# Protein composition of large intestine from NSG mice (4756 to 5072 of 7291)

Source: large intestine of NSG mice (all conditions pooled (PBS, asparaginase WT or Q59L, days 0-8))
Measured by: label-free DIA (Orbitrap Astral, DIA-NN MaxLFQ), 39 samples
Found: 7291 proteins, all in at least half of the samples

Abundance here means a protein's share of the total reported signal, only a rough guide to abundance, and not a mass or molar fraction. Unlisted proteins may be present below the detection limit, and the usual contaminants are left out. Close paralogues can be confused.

| symbol | protein name | amount (ppm) | found in |
| --- | --- | --- | --- |
| Bcas3 | BCAS3 microtubule associated cell migration factor | 18 | 38/39 |
| Prpf38a | Pre-mRNA-splicing factor 38A | 18 | 39/39 |
| Dram2 | DNA damage-regulated autophagy modulator protein 2 | 18 | 37/39 |
| Znf512 | Zinc finger protein 512 | 18 | 39/39 |
| Eif4ebp1 | Eukaryotic translation initiation factor 4E-binding protein 1 | 18 | 39/39 |
| Epb41l5 | Band 4.1-like protein 5 | 18 | 38/39 |
| Recql | ATP-dependent DNA helicase Q1 | 18 | 39/39 |
| Prxl2c | Peroxiredoxin-like 2C | 18 | 26/39 |
| Stat2 | Signal transducer and activator of transcription 2 | 18 | 37/39 |
| Dnase2 | Deoxyribonuclease-2-alpha | 18 | 38/39 |
| Epm2aip1 | EPM2A-interacting protein 1 | 18 | 37/39 |
| Cdc123 | Translation initiation factor eIF2 assembly protein | 18 | 38/39 |
| Arb2a | Cotranscriptional regulator ARB2A | 18 | 37/39 |
| Lonp2 | Lon protease homolog 2, peroxisomal | 18 | 37/39 |
| Ttc19 | Tetratricopeptide repeat protein 19, mitochondrial | 18 | 37/39 |
| Ngef | Ephexin-1 | 18 | 39/39 |
| Ankmy2 | Ankyrin repeat and MYND domain-containing protein 2 | 18 | 39/39 |
| Las1l | Ribosomal biogenesis protein LAS1L | 18 | 39/39 |
| Inpp4a | Inositol polyphosphate-4-phosphatase type I A | 18 | 38/39 |
| Mlst8 | Target of rapamycin complex subunit LST8 | 18 | 39/39 |
| Pno1 | RNA-binding protein PNO1 | 18 | 39/39 |
| Jmjd8 | JmjC domain-containing protein 8 | 18 | 29/39 |
| Rtn2 | Reticulon-2 | 18 | 36/39 |
| Zdhhc20 | Palmitoyltransferase ZDHHC20 | 18 | 39/39 |
| Rfc4 | Replication factor C subunit 4 | 18 | 39/39 |
| Dcaf7 | DDB1- and CUL4-associated factor 7 | 18 | 39/39 |
| B3gat3 | Galactosylgalactosylxylosylprotein 3-beta-glucuronosyltransferase 3 | 18 | 38/39 |
| Nfkb2 | Nuclear factor NF-kappa-B p100 subunit | 18 | 39/39 |
| Sult2b1 | Sulfotransferase 2B1 | 18 | 38/39 |
| Fgd5 | FYVE, RhoGEF and PH domain-containing protein 5 | 18 | 33/39 |
| Tstd3 | Thiosulfate sulfurtransferase/rhodanese-like domain-containing protein 3 | 18 | 32/39 |
| Brd2 | Bromodomain-containing protein 2 | 18 | 38/39 |
| Mta1 | Metastasis-associated protein MTA1 | 18 | 39/39 |
| Tacstd2 | Tumor-associated calcium signal transducer 2 | 18 | 25/39 |
| Efnb2 | Ephrin-B2 | 18 | 37/39 |
| Pip5k1c | Phosphatidylinositol 4-phosphate 5-kinase type-1 gamma | 18 | 39/39 |
| Scamp5 | Secretory carrier-associated membrane protein 5 | 18 | 33/39 |
| Ngly1 | Peptide-N(4)-(N-acetyl-beta-glucosaminyl)asparagine amidase | 18 | 38/39 |
| Rab31 | Ras-related protein Rab-31 | 18 | 35/39 |
| Slco2a1 | Solute carrier organic anion transporter family member 2A1 | 18 | 37/39 |
| Sirpa | Tyrosine-protein phosphatase non-receptor type substrate 1 | 18 | 37/39 |
| Tyw5 | tRNA wybutosine-synthesizing protein 5 | 18 | 39/39 |
| Baiap2 | BAR/IMD domain-containing adapter protein 2 | 18 | 38/39 |
| Grb7 | Growth factor receptor-bound protein 7 | 18 | 37/39 |
| Cwh43 | PGAP2-interacting protein | 18 | 36/39 |
| Ankle2 | Ankyrin repeat and LEM domain-containing protein 2 | 18 | 39/39 |
| Stat6 | Signal transducer and transcription activator 6 | 18 | 38/39 |
| Ptprn | Receptor-type tyrosine-protein phosphatase-like N | 18 | 39/39 |
| Pdxp | Chronophin | 18 | 35/39 |
| Pop1 | Processing of 1, ribonuclease P/MRP family, (S. cerevisiae) | 18 | 39/39 |
| Syngr1 | Synaptogyrin-1 | 18 | 39/39 |
| Otud4 | OTU domain-containing protein 4 | 18 | 39/39 |
| Nup210 | Nuclear pore membrane glycoprotein 210 | 18 | 38/39 |
| Smpx | Small muscular protein | 18 | 36/39 |
| Pdgfra | Platelet-derived growth factor receptor alpha | 18 | 36/39 |
| Q91Z58 | Uncharacterized protein C6orf132 homolog | 18 | 39/39 |
| Tbcc | Tubulin-specific chaperone C | 18 | 37/39 |
| Mib1 | E3 ubiquitin-protein ligase MIB1 | 18 | 39/39 |
| Polr3e | DNA-directed RNA polymerase III subunit RPC5 | 18 | 26/39 |
| Pick1 | PRKCA-binding protein | 18 | 37/39 |
| Fars2 | Phenylalanine--tRNA ligase, mitochondrial | 18 | 38/39 |
| Tprg1l | Tumor protein p63-regulated gene 1-like protein | 18 | 37/39 |
| Scaf1 | Splicing factor, arginine/serine-rich 19 | 18 | 39/39 |
| Rbm38 | RNA-binding protein 38 | 18 | 35/39 |
| Plcl2 | Inactive phospholipase C-like protein 2 | 18 | 39/39 |
| Nrp1 | Neuropilin-1 | 18 | 39/39 |
| Dph7 | Diphthine methyltransferase | 18 | 39/39 |
| Cd34 | Hematopoietic progenitor cell antigen CD34 | 18 | 30/39 |
| Tex10 | Testis-expressed protein 10 | 18 | 36/39 |
| Pank2 | Pantothenate kinase 2, mitochondrial | 18 | 39/39 |
| Prpf39 | Pre-mRNA-processing factor 39 | 18 | 35/39 |
| Plcg2 | 1-phosphatidylinositol 4,5-bisphosphate phosphodiesterase gamma-2 | 18 | 39/39 |
| Hapln1 | Hyaluronan and proteoglycan link protein 1 | 18 | 24/39 |
| P33monox | Putative monooxygenase p33MONOX | 18 | 38/39 |
| Vps53 | Vacuolar protein sorting-associated protein 53 homolog | 18 | 39/39 |
| Cdh2 | Cadherin-2 | 18 | 36/39 |
| Dgkz | Diacylglycerol kinase zeta | 18 | 39/39 |
| Dcun1d5 | DCN1-like protein 5 | 18 | 27/39 |
| Pex5 | Peroxisomal targeting signal 1 receptor | 18 | 39/39 |
| Mtmr2 | Phosphatidylinositol-3,5-bisphosphate 3-phosphatase MTMR2 | 18 | 38/39 |
| Mep1a | Meprin A subunit alpha | 18 | 38/39 |
| Sh2b1 | SH2B adapter protein 1 | 18 | 38/39 |
| Oas2 | 2'-5'-oligoadenylate synthase 2 | 18 | 29/39 |
| Tmprss5 | Transmembrane protease serine 5 | 18 | 37/39 |
| Dido1 | Death-inducer obliterator 1 | 18 | 39/39 |
| Lrch3 | DISP complex protein LRCH3 | 18 | 36/39 |
| Dhrs3 | Short-chain dehydrogenase/reductase 3 | 18 | 39/39 |
| P2rx7 | P2X purinoceptor 7 | 18 | 29/39 |
| Patj | InaD-like protein | 18 | 39/39 |
| Kntc1 | Kinetochore-associated protein 1 | 18 | 30/39 |
| Mgam2-ps | Sucrase-isomaltase, intestinal | 18 | 39/39 |
| Lipe | Hormone-sensitive lipase | 18 | 38/39 |
| Vsig10 | V-set and immunoglobulin domain-containing protein 10 | 18 | 39/39 |
| Wdr6 | tRNA (34-2'-O)-methyltransferase regulator WDR6 | 18 | 37/39 |
| Akap10 | A-kinase anchor protein 10, mitochondrial | 18 | 39/39 |
| Ssbp2 | Single-stranded DNA-binding protein 2 | 18 | 37/39 |
| Sis | Sucrase-isomaltase, intestinal | 18 | 25/39 |
| Irak4 | Interleukin-1 receptor-associated kinase 4 | 18 | 32/39 |
| Garre1 | Granule associated Rac and RHOG effector 1 | 18 | 26/39 |
| Ptpn9 | Tyrosine-protein phosphatase non-receptor type 9 | 18 | 38/39 |
| Mast4 | Microtubule-associated serine/threonine-protein kinase 4 | 18 | 39/39 |
| Ilkap | Integrin-linked kinase-associated serine/threonine phosphatase 2C | 18 | 36/39 |
| Anapc7 | Anaphase-promoting complex subunit 7 | 18 | 34/39 |
| Dvl2 | Segment polarity protein dishevelled homolog DVL-2 | 17 | 38/39 |
| Popdc1 | Popeye domain-containing protein 1 | 17 | 36/39 |
| Grk6 | G protein-coupled receptor kinase 6 | 17 | 32/39 |
| Rbp7 | Retinoid-binding protein 7 | 17 | 32/39 |
| Fn3k | Fructosamine-3-kinase | 17 | 36/39 |
| Vps16 | Vacuolar protein sorting-associated protein 16 homolog | 17 | 39/39 |
| Naa38 | N-alpha-acetyltransferase 38, NatC auxiliary subunit | 17 | 35/39 |
| Tor2a | Torsin-2A | 17 | 37/39 |
| Gnai3 | Guanine nucleotide-binding protein G(i) subunit alpha-3 | 17 | 32/39 |
| Nudt8 | Mitochondrial coenzyme A diphosphatase NUDT8 | 17 | 36/39 |
| Dmxl2 | DmX-like protein 2 | 17 | 37/39 |
| Hpf1 | Histone PARylation factor 1 | 17 | 39/39 |
| Tarbp2 | RISC-loading complex subunit TARBP2 | 17 | 35/39 |
| Slc30a1 | Proton-coupled zinc antiporter SLC30A1 | 17 | 37/39 |
| Klhl21 | Kelch-like protein 21 | 17 | 26/39 |
| Ppil2 | RING-type E3 ubiquitin-protein ligase PPIL2 | 17 | 38/39 |
| Acsl4 | Long-chain-fatty-acid--CoA ligase 4 | 17 | 39/39 |
| Dhps | Deoxyhypusine synthase | 17 | 38/39 |
| Adgrl2 | Adhesion G protein-coupled receptor L2 | 17 | 38/39 |
| Naalad2 | N-acetylated-alpha-linked acidic dipeptidase 2 | 17 | 39/39 |
| Retreg3 | Reticulophagy regulator 3 | 17 | 36/39 |
| Osbpl1a | Oxysterol-binding protein-related protein 1 | 17 | 35/39 |
| Mars2 | Methionine--tRNA ligase, mitochondrial | 17 | 38/39 |
| Inpp5d | Phosphatidylinositol 3,4,5-trisphosphate 5-phosphatase 1 | 17 | 35/39 |
| Cdk13 | Cyclin-dependent kinase 13 | 17 | 39/39 |
| Cryzl2 | Quinone oxidoreductase-like protein 2 | 17 | 39/39 |
| Pten | Phosphatidylinositol 3,4,5-trisphosphate 3-phosphatase and dual-specificity protein phosphatase PTEN | 17 | 38/39 |
| Prg2 | Bone marrow proteoglycan | 17 | 28/39 |
| Apaf1 | Apoptotic protease-activating factor 1 | 17 | 39/39 |
| Fig4 | Polyphosphoinositide phosphatase | 17 | 39/39 |
| Capn13 | Calpain-13 | 17 | 36/39 |
| Pum2 | Pumilio homolog 2 | 17 | 39/39 |
| Ppp2r5c | Serine/threonine-protein phosphatase 2A 56 kDa regulatory subunit gamma isoform | 17 | 39/39 |
| Lzts3 | Leucine zipper putative tumor suppressor 3 | 17 | 33/39 |
| Cyp2j5 | Cytochrome P450 2J5 | 17 | 37/39 |
| Adcy5 | Adenylate cyclase type 5 | 17 | 39/39 |
| Shank3 | SH3 and multiple ankyrin repeat domains protein 3 | 17 | 37/39 |
| C9 | Complement component C9 | 17 | 29/39 |
| Tyms | Thymidylate synthase | 17 | 38/39 |
| Mpzl2 | Myelin protein zero-like protein 2 | 17 | 39/39 |
| Wrnip1 | ATPase WRNIP1 | 17 | 37/39 |
| Aup1 | Lipid droplet-regulating VLDL assembly factor AUP1 | 17 | 39/39 |
| Elmod2 | ELMO domain-containing protein 2 | 17 | 37/39 |
| Cdh5 | Cadherin-5 | 17 | 39/39 |
| Prkd2 | Serine/threonine-protein kinase D2 | 17 | 39/39 |
| Ocrl | Inositol polyphosphate 5-phosphatase OCRL | 17 | 38/39 |
| Ccdc68 | Coiled-coil domain-containing protein 68 | 17 | 36/39 |
| Znf598 | E3 ubiquitin-protein ligase ZNF598 | 17 | 39/39 |
| Slc23a2 | Solute carrier family 23 member 2 | 17 | 37/39 |
| Mtmr10 | Myotubularin-related protein 10 | 17 | 37/39 |
| Ehf | ETS homologous factor | 17 | 38/39 |
| Srgap2 | SLIT-ROBO Rho GTPase-activating protein 2 | 17 | 38/39 |
| Mocos | Molybdenum cofactor sulfurase | 17 | 28/39 |
| Virma | Protein virilizer homolog | 17 | 39/39 |
| Herc1 | HECT-type E3 ubiquitin transferase | 17 | 39/39 |
| Dhx8 | ATP-dependent RNA helicase DHX8 | 17 | 39/39 |
| Rps6kb1 | Ribosomal protein S6 kinase beta-1 | 17 | 32/39 |
| Ksr1 | Kinase suppressor of Ras 1 | 17 | 36/39 |
| Icam2 | Intercellular adhesion molecule 2 | 17 | 36/39 |
| Pacsin1 | Protein kinase C and casein kinase substrate in neurons protein 1 | 17 | 38/39 |
| Ubr2 | E3 ubiquitin-protein ligase UBR2 | 17 | 38/39 |
| Cul4b | Cullin-4B | 17 | 38/39 |
| Mecom | Histone-lysine N-methyltransferase MECOM | 17 | 36/39 |
| Nt5dc1 | 5'-nucleotidase domain-containing protein 1 | 17 | 38/39 |
| Dhx30 | ATP-dependent RNA helicase DHX30 | 17 | 39/39 |
| Ppp1r37 | Protein phosphatase 1 regulatory subunit 37 | 17 | 39/39 |
| Ythdc2 | 3'-5' RNA helicase YTHDC2 | 17 | 39/39 |
| Cyth3 | Cytohesin-3 | 17 | 36/39 |
| Neo1 | Neogenin | 17 | 39/39 |
| Dgcr8 | Microprocessor complex subunit DGCR8 | 17 | 29/39 |
| Eif4enif1 | Eukaryotic translation initiation factor 4E transporter | 17 | 39/39 |
| Pctp | Phosphatidylcholine transfer protein | 17 | 31/39 |
| Tdrd3 | Tudor domain-containing protein 3 | 17 | 39/39 |
| Rnf25 | E3 ubiquitin-protein ligase RNF25 | 17 | 39/39 |
| Sestd1 | SEC14 domain and spectrin repeat-containing protein 1 | 17 | 38/39 |
| Ep400 | E1A-binding protein p400 | 17 | 36/39 |
| Gde1 | Glycerophosphodiester phosphodiesterase 1 | 17 | 35/39 |
| Qsox1 | Sulfhydryl oxidase 1 | 17 | 37/39 |
| Pik3r4 | Phosphoinositide 3-kinase regulatory subunit 4 | 17 | 39/39 |
| Itgam | Integrin alpha-M | 17 | 38/39 |
| Fyttd1 | UAP56-interacting factor | 17 | 39/39 |
| Gca | Grancalcin | 17 | 38/39 |
| Pwp2 | Periodic tryptophan protein 2 homolog | 17 | 38/39 |
| Pcid2 | PCI domain-containing protein 2 | 17 | 39/39 |
| Nbeal2 | Neurobeachin-like protein 2 | 17 | 39/39 |
| Wdtc1 | WD and tetratricopeptide repeats protein 1 | 17 | 28/39 |
| Tm7sf2 | Delta(14)-sterol reductase TM7SF2 | 17 | 38/39 |
| Map2 | Microtubule-associated protein 2 | 17 | 39/39 |
| Nisch | Nischarin | 17 | 37/39 |
| Mtmr3 | Phosphatidylinositol-3,5-bisphosphate 3-phosphatase MTMR3 | 17 | 39/39 |
| Ppil4 | Peptidyl-prolyl cis-trans isomerase-like 4 | 17 | 39/39 |
| Ddx60 | DExD/H box helicase 60 | 17 | 37/39 |
| Dcaf1 | DDB1- and CUL4-associated factor 1 | 17 | 39/39 |
| Btf3l4 | Transcription factor BTF3 homolog 4 | 17 | 30/39 |
| Pdzk1ip1 | PDZK1-interacting protein 1 | 17 | 29/39 |
| Smpd4 | Sphingomyelin phosphodiesterase 4 | 17 | 39/39 |
| Fbxo3 | F-box only protein 3 | 17 | 37/39 |
| Crlf3 | Cytokine receptor-like factor 3 | 17 | 38/39 |
| Kif16b | Kinesin-like protein KIF16B | 17 | 38/39 |
| Bad | Bcl2-associated agonist of cell death | 17 | 39/39 |
| Ubxn6 | UBX domain-containing protein 6 | 17 | 38/39 |
| Tut7 | Terminal uridylyltransferase 7 | 17 | 39/39 |
| Agfg2 | Arf-GAP domain and FG repeat-containing protein 2 | 17 | 38/39 |
| Gtf3c5 | General transcription factor 3C polypeptide 5 | 17 | 39/39 |
| Ptpn3 | Tyrosine-protein phosphatase non-receptor type 3 | 17 | 39/39 |
| Urm1 | Ubiquitin-related modifier 1 | 17 | 39/39 |
| Atl1 | Atlastin-1 | 17 | 35/39 |
| Tanc1 | Protein TANC1 | 17 | 39/39 |
| Eef1akmt1 | EEF1A lysine methyltransferase 1 | 17 | 38/39 |
| Isca1 | Iron-sulfur cluster assembly 1 homolog, mitochondrial | 17 | 38/39 |
| Pola2 | DNA polymerase alpha subunit B | 17 | 39/39 |
| Mnat1 | CDK-activating kinase assembly factor MAT1 | 17 | 39/39 |
| Leo1 | RNA polymerase-associated protein LEO1 | 17 | 36/39 |
| Nfic | Nuclear factor 1 C-type | 17 | 38/39 |
| Prkag3 | 5'-AMP-activated protein kinase subunit gamma-3 | 17 | 38/39 |
| Mios | GATOR2 complex protein MIOS | 17 | 39/39 |
| Wdsub1 | WD repeat, SAM and U-box domain-containing protein 1 | 17 | 38/39 |
| Nelfa | Negative elongation factor A | 17 | 39/39 |
| Map2k3 | Dual specificity mitogen-activated protein kinase kinase 3 | 17 | 39/39 |
| Irf9 | Interferon regulatory factor 9 | 17 | 36/39 |
| Ipo11 | Importin-11 | 17 | 39/39 |
| Trim30a | Tripartite motif-containing protein 30A | 17 | 36/39 |
| Oasl1 | 2'-5'-oligoadenylate synthase-like protein 1 | 17 | 36/39 |
| Creb3l1 | Cyclic AMP-responsive element-binding protein 3-like protein 1 | 17 | 27/39 |
| Cdcp1 | CUB domain-containing protein 1 | 17 | 39/39 |
| Sos1 | Son of sevenless homolog 1 | 17 | 39/39 |
| Casz1 | Zinc finger protein castor homolog 1 | 17 | 39/39 |
| Sdcbp2 | Syntenin-2 | 17 | 39/39 |
| Fam177a1 | Protein FAM177A1 | 17 | 38/39 |
| Arhgap26 | Rho GTPase-activating protein 26 | 17 | 39/39 |
| Cnot6l | CCR4-NOT transcription complex subunit 6-like | 17 | 35/39 |
| Sh3d19 | SH3 domain-containing protein 19 | 17 | 39/39 |
| Ap3b2 | AP-3 complex subunit beta-2 | 17 | 39/39 |
| Ubap1 | Ubiquitin-associated protein 1 | 17 | 39/39 |
| Ebna1bp2 | Probable rRNA-processing protein EBP2 | 17 | 39/39 |
| Washc1 | WASH complex subunit 1 | 17 | 39/39 |
| Spry2 | Protein sprouty homolog 2 | 17 | 21/39 |
| Dnajc5 | DnaJ homolog subfamily C member 5 | 17 | 38/39 |
| Ipmk | Inositol polyphosphate multikinase | 17 | 37/39 |
| Abi2 | Abl interactor 2 | 16 | 33/39 |
| Tceal5 | Transcription elongation factor A protein-like 5 | 16 | 39/39 |
| Fhl3 | Four and a half LIM domains protein 3 | 16 | 39/39 |
| Ptprm | Receptor-type tyrosine-protein phosphatase mu | 16 | 38/39 |
| Rpusd2 | Pseudouridylate synthase RPUSD2 | 16 | 39/39 |
| Vps33a | Vacuolar protein sorting-associated protein 33A | 16 | 38/39 |
| Q9CRC3 | UPF0235 protein C15orf40 homolog | 16 | 39/39 |
| Helb | DNA helicase B | 16 | 39/39 |
| Tmub1 | Transmembrane and ubiquitin-like domain-containing protein 1 | 16 | 38/39 |
| Txndc15 | Thioredoxin domain-containing protein 15 | 16 | 37/39 |
| Wipi1 | WD repeat domain phosphoinositide-interacting protein 1 | 16 | 24/39 |
| Fut4 | Alpha-(1,3)-fucosyltransferase 4 | 16 | 38/39 |
| Lats1 | Serine/threonine-protein kinase LATS1 | 16 | 30/39 |
| Timm29 | Mitochondrial import inner membrane translocase subunit Tim29 | 16 | 38/39 |
| Ubr5 | E3 ubiquitin-protein ligase UBR5 | 16 | 39/39 |
| Trim33 | E3 ubiquitin-protein ligase TRIM33 | 16 | 38/39 |
| Cd63 | CD63 antigen | 16 | 36/39 |
| Stat5b | Signal transducer and activator of transcription 5B | 16 | 38/39 |
| Arfgef3 | Brefeldin A-inhibited guanine nucleotide-exchange protein 3 | 16 | 39/39 |
| Ttc9c | Tetratricopeptide repeat protein 9C | 16 | 38/39 |
| Ces1e | Carboxylesterase 1E | 16 | 39/39 |
| Zw10 | Centromere/kinetochore protein zw10 homolog | 16 | 39/39 |
| Alg6 | Dolichyl pyrophosphate Man9GlcNAc2 alpha-1,3-glucosyltransferase | 16 | 26/39 |
| Dennd3 | DENN domain-containing protein 3 | 16 | 35/39 |
| St6gal1 | Beta-galactoside alpha-2,6-sialyltransferase 1 | 16 | 39/39 |
| Evi5l | Ecotropic viral integration site 5 like | 16 | 39/39 |
| Abcd1 | ATP-binding cassette sub-family D member 1 | 16 | 34/39 |
| Rbsn | Rabenosyn-5 | 16 | 36/39 |
| Scfd2 | Sec1 family domain-containing protein 2 | 16 | 39/39 |
| Ptpn12 | Tyrosine-protein phosphatase non-receptor type 12 | 16 | 39/39 |
| Coro2b | Coronin-2B | 16 | 39/39 |
| Wfs1 | Wolframin | 16 | 39/39 |
| Utp15 | U3 small nucleolar RNA-associated protein 15 homolog | 16 | 39/39 |
| Rere | Arginine-glutamic acid dipeptide repeats protein | 16 | 38/39 |
| Abcc4 | ATP-binding cassette sub-family C member 4 | 16 | 39/39 |
| Ppp1r13l | RelA-associated inhibitor | 16 | 37/39 |
| Svip | Small VCP/p97-interacting protein | 16 | 39/39 |
| Atp2c2 | Calcium-transporting ATPase type 2C member 2 | 16 | 38/39 |
| Fchsd2 | F-BAR and double SH3 domains protein 2 | 16 | 39/39 |
| Riok3 | Serine/threonine-protein kinase RIO3 | 16 | 23/39 |
| Mbnl2 | Muscleblind-like protein 2 | 16 | 39/39 |
| Ctsl | Procathepsin L | 16 | 37/39 |
| Matn4 | Matrilin-4 | 16 | 28/39 |
| Mmp14 | Matrix metalloproteinase-14 | 16 | 37/39 |
| Peak1 | Inactive tyrosine-protein kinase PEAK1 | 16 | 39/39 |
| Ibtk | Inhibitor of Bruton tyrosine kinase | 16 | 32/39 |
| Dnajb12 | DnaJ homolog subfamily B member 12 | 16 | 39/39 |
| Sgpp1 | Sphingosine-1-phosphate phosphatase 1 | 16 | 37/39 |
| Mtfp1 | Mitochondrial fission process protein 1 | 16 | 36/39 |
| Sel1l3 | Protein sel-1 homolog 3 | 16 | 39/39 |
| Adissp | Adipose-secreted signaling protein | 16 | 39/39 |
| Prps1 | Ribose-phosphate pyrophosphokinase 1 | 16 | 35/39 |
| Wdr91 | WD repeat-containing protein 91 | 16 | 38/39 |
| Gcnt1 | Beta-1,3-galactosyl-O-glycosyl-glycoprotein beta-1,6-N-acetylglucosaminyltransferase | 16 | 39/39 |
| Scaf8 | SR-related and CTD-associated factor 8 | 16 | 39/39 |
| Fermt3 | Fermitin family homolog 3 | 16 | 37/39 |
| Ptdss1 | Phosphatidylserine synthase 1 | 16 | 37/39 |
| Me3 | NADP-dependent malic enzyme, mitochondrial | 16 | 30/39 |
| Myo19 | Unconventional myosin-XIX | 16 | 34/39 |
| Mroh1 | Maestro heat-like repeat-containing protein family member 1 | 16 | 39/39 |
| Wapl | Wings apart-like protein homolog | 16 | 38/39 |
| Fam120c | Constitutive coactivator of PPAR-gamma-like protein 2 | 16 | 39/39 |
| Yif1b | Protein YIF1B | 16 | 37/39 |
| Fcer1g | High affinity immunoglobulin epsilon receptor subunit gamma | 16 | 33/39 |
| Pogz | Pogo transposable element with ZNF domain | 16 | 38/39 |
| Ppp2r1b | Serine/threonine-protein phosphatase 2A 65 kDa regulatory subunit A beta isoform | 16 | 29/39 |
| Efemp2 | EGF-containing fibulin-like extracellular matrix protein 2 | 16 | 36/39 |
| Marveld2 | MARVEL domain-containing protein 2 | 16 | 32/39 |
| Rab12 | Ras-related protein Rab-12 | 16 | 37/39 |
| Arhgef18 | Rho guanine nucleotide exchange factor 18 | 16 | 38/39 |
| Pltp | Phospholipid transfer protein | 16 | 39/39 |
| Tox4 | TOX high mobility group box family member 4 | 16 | 39/39 |
| Wnk2 | Serine/threonine-protein kinase WNK2 | 16 | 34/39 |
| Slc25a16 | Solute carrier family 25 member 16 | 16 | 39/39 |
| Cd74 | H-2 class II histocompatibility antigen gamma chain | 16 | 33/39 |